## H2-T3 H-2 class I histocompatibility antigen, TLA(B) alpha chain in Mus musculus

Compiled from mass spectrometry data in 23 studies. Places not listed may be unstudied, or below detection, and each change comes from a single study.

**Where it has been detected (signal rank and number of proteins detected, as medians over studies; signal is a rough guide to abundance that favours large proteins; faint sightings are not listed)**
subcutaneous white adipose tissue | no. 540 of 6100 (1 study)
gonadal adipose tissue | no. 750 of 6400 (1 study)
small intestine epithelium | no. 980 of 4200 (2 studies, 620 to 1300)
ileum | no. 1600 of 6100 (1 study)
intestine | no. 1700 of 6000 (4 studies, 690 to 2200)
intestinal epithelial cells | no. 2200 of 7300 (1 study)
large intestine | no. 2300 of 7300 (1 study)
jejunum | no. 2200 of 5400 (3 studies, 530 to 2200)
small intestine | no. 2400 of 6000 (2 studies, 1800 to 3100)
proximal colon | no. 2600 of 5900 (1 study)
stomach | no. 2800 of 7100 (1 study)
cecum | no. 2300 of 4200 (1 study)
colon epithelial cells | no. 3400 of 5800 (2 studies, 3200 to 3600)
colon epithelium (Mus musculus with Citrobacter rodentium) | no. 4100 of 6300 (1 study)
colon | no. 5100 of 8800 (3 studies, 870 to 5200)

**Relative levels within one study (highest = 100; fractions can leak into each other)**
subcutaneous white adipose tissue 100, gonadal adipose tissue 71, spleen 49, bone marrow 36, down to brain 2

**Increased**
wild-type Citrobacter rodentium infection vs uninfected [intestinal epithelial cells isolated from the colon of mice]: 1.4-fold (n=2)
differentiated (Wnt inhibition, IWP-2) vs crypt-like (Wnt stimulation, CHIR99021) [mini-gut organoids grown in Matrigel from mouse Lgr5+ intestinal stem cells]: quantified only in Differentiated (n=3)

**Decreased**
24 h 2D culture of primary hepatocytes vs whole liver [primary hepatocytes isolated from liver of adult male C57BL/6NTac mice and 2D-cultured vs liver of adult male C57BL/6NTac mice]: quantified only in Liver (n=8)

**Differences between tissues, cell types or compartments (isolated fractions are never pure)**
distal vs proximal colon epithelium [Mus musculus]: quantified only in proximal colon (n=4)
villi vs crypts, both pair-fed [Mus musculus]: 2-fold higher (n=7)
epithelial cell-enriched fraction vs whole jejunum tissue [Mus musculus]: 2-fold higher (n=9)